**Polar metabolites in raw bell pepper (Capsicum annuum) by negative-mode HILIC LC-MS**

Bell peppers from grocery stores were prepared as eaten, then freeze-dried and ground. Polar metabolites were separated by hydrophilic interaction chromatography (HILIC) and detected by mass spectrometry in negative ion mode. HILIC retains sugars, sugar acids and organic acids that pass through reversed-phase columns.

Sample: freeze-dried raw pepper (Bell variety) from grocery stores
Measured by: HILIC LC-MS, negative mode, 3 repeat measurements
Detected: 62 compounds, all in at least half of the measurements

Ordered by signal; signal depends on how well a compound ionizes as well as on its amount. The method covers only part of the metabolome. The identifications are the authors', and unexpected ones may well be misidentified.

Malic acid
Fructose
Glucose
Threonic acid
Quinic acid
Pentonic acid (tentative)
Sucrose
Isocitric acid
Glyceric acid
Erythronic acid (tentative)
Malonic acid
Ribonic acid
Lyxonic acid
myo-Inositol
Arabonic acid or Xylonic acid
Isocitric lactone
Shikimic acid
Gluconic acid
Galactonic acid
Sedoheptulose
Gulonic acid (tentative)
N-delta-Acetylornithine
2,3-Dihydroxyisovaleric acid
3-Deoxy-D-manno-octulosonic acid
3-Hydroxy-3-methylglutaric acid
Xylose
2R,3R-Dihydroxybutyric acid
2,4-Dihydroxybutyric acid
Glucose 6-phosphate
Guanosine
Dehydroascorbic acid
Tartronic acid
2,3-Dihydroxy-2-methylbutyric acid
3-Dehydroshikimic acid
Glucosamine 6-phosphate
Glucoheptose
Melilotoside
SQDG 18:3_16:0
Glycerophosphoinositol (tentative)
Inositol 1-phosphate
Methylsuccinic acid
2-Hydroxybehenic acid
Glucaric acid
Glucuronic acid
UDP-glucose
Maleic acid
Galactose 1-phosphate
Ribulose or Xylulose
Ribose
Salicylic acid
Orotic acid
UDP-galactose
Ribitol
UMP
Glycolic acid
3-Hydroxysuberic acid
3-Hydroxyisobutyric acid
S-Sulfocysteine
N2-Acetyllysine
3-Methyl-2-oxobutanoic acid
N-Acetylglucosamine 6-phosphate
Phosphoenolpyruvic acid

Malic acid, fructose and glucose give the strongest signals, as expected for a ripe fleshy fruit. Threonic acid and dehydroascorbic acid are breakdown products of vitamin C, which is abundant in peppers. Quinic and shikimic acids belong to the shikimate pathway that feeds phenolic synthesis.